# Oryza sativa Os03g0750700 – Os03g0750700 protein

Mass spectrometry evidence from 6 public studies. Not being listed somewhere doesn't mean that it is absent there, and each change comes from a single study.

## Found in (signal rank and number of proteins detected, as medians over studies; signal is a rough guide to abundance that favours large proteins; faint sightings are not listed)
• seed [no. 1600 of 6000 (1 study)]
• shoot [no. 1700 of 4300 (1 study)]
• shoot (Oryza sativa with Rhizoctonia solani) [no. 1700 of 4300 (1 study)]
• leaf [no. 2300 of 7700 (4 studies, 2000 to 4400)]
• seedling [no. 2300 of 4200 (1 study)]

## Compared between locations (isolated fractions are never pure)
• seed vs leaf, in Oryza sativa: 1.6-fold higher (n=3)